# Chlorocebus sabaeus Phosphorylase kinase catalytic subunit gamma 2 (PHKG2)

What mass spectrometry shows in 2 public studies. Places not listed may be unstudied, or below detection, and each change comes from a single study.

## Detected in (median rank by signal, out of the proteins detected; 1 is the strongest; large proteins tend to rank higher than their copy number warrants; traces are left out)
Vero E6 cells (Chlorocebus sabaeus with Severe acute respiratory syndrome coronavirus 2); no. 3500 of 6100 (1 study)
Vero E6 cells; no. 3600 of 6100 (1 study)
COS-7 cells; no. 4500 of 7900 (1 study)